Caenorhabditis elegans eif-2d (Eukaryotic Initiation Factor)

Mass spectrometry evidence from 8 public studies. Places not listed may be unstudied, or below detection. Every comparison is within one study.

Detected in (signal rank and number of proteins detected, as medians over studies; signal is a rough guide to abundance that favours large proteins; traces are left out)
• young adult	#2500 of 5400 (1 study)
• whole organism	#2700 of 5200 (2 studies, 2500 to 3000)
• whole animal	#3300 of 5500 (2 studies, 3200 to 3400)
• whole body	#3200 of 5200 (2 studies, 2900 to 3500)

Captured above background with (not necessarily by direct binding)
• Sip1 pull-down vs pre-immune serum control, at 20 °C — antiserum co-immunoprecipitations from lysate of mixed-stage Caenorhabditis elegans worms — quantified only in Sip1 20 °C (n=3)